hda-3, Histone deacetylase, Caenorhabditis elegans [G5ECH0]

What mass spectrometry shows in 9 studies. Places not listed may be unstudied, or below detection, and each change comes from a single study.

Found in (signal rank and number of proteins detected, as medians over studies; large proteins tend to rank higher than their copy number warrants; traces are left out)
  embryo	no. 950 of 1900 (1 study)
  whole organism	no. 2600 of 4200 (2 studies, 2100 to 3100)
  whole animal	no. 3600 of 6000 (1 study)
  young adult	no. 3600 of 5400 (1 study)

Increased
  day 6 vs day 0, wild type, in insoluble protein aggregates from Caenorhabditis elegans: 3.1-fold (n=3)
  day 15 vs day 1 of adulthood, wild type, in whole adult C. elegans worms: 3.9-fold (n=4)
  adult day 12 vs adult day 2, both control RNAi, in whole adult Caenorhabditis elegans worms fed E. coli HT115: 1.9-fold (n=5)
  200 µg/mL silica nanoparticles vs water mock control, in whole 4-day-old adult Caenorhabditis elegans EG1285 unc-47p::GFP GABAergic reporter worms: 1.7-fold (n=6)
  cisplatin (300 ug/ml, 6 h) vs untreated, in sek-1 mutants, in 1-day-old adult Caenorhabditis elegans sek-1 mutant worms: 1.4-fold (n=4)

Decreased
  added Sip1 vs no added chaperone, in soluble fraction of lysate from non-synchronized hsp-17 deletion Caenorhabditis elegans heated at 37 °C: 2-fold (n=4)